# Uncharacterized protein UNK4.17 (SPAC2E11.17) in Schizosaccharomyces pombe [O14082]

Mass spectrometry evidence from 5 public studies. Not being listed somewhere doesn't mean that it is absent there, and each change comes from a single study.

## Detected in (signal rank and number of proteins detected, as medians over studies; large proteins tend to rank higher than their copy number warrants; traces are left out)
cultured cells  no. 920 of 2400 (3 studies, 860 to 1800)

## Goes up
phosphate-free medium for 4 h vs before starvation [Schizosaccharomyces pombe whole-cell lysates]: 7.3x
phosphate-free medium for 8 h vs before starvation [Schizosaccharomyces pombe whole-cell lysates]: 14x
phosphate-free medium for 12 h vs before starvation [Schizosaccharomyces pombe whole-cell lysates]: 13x
phosphate-free medium for 24 h vs before starvation [Schizosaccharomyces pombe whole-cell lysates]: 9.2x
phosphate starvation for 12 h vs phosphate-replete medium [culture medium of Schizosaccharomyces pombe cells grown in defined synthetic medium for 12 h]: 4.9x (n=3)